== Peroxisomal protein 2 (SPBC17D11.03c), Schizosaccharomyces pombe ==

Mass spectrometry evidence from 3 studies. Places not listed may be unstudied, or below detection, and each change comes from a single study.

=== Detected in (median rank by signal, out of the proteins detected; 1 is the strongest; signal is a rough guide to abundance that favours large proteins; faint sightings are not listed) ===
• cultured cells — #2000 of 3600 (1 study)

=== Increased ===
• phosphate-free medium for 8 h vs before starvation — Schizosaccharomyces pombe whole-cell lysates — 1.8-fold
• phosphate-free medium for 12 h vs before starvation — Schizosaccharomyces pombe whole-cell lysates — 2.1-fold
• phosphate-free medium for 24 h vs before starvation — Schizosaccharomyces pombe whole-cell lysates — 2.7-fold
• phosphate starvation for 12 h vs phosphate-replete medium — culture medium of Schizosaccharomyces pombe cells grown in defined synthetic medium for 12 h — 4.4-fold (n=3)